## Pseudomonas aeruginosa PA14_62230 – APH domain-containing protein

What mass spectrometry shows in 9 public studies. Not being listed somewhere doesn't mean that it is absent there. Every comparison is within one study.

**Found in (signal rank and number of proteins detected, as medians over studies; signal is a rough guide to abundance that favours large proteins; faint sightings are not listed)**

- cultured cells  #250 of 2500 (8 studies, middle half 210 to 350)
- pellicle biofilm  #1000 of 1800 (1 study)

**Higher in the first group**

- nutrient-replete growth vs 48 h nitrogen starvation [Pseudomonas aeruginosa UCBPP-PA14 cells in MOPS minimal medium]: 2× (n=4)

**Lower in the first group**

- SsoPox W263I lactonase vs inactive SsoPox 5A8 [Pseudomonas aeruginosa PA14 cultures]: 1.9× (n=4)
- GcL lactonase vs inactive SsoPox 5A8 [Pseudomonas aeruginosa PA14 cultures]: 2× (n=4)
- SsoPox W263I plus GcL lactonases vs inactive SsoPox 5A8 [Pseudomonas aeruginosa PA14 cultures]: 1.9× (n=4)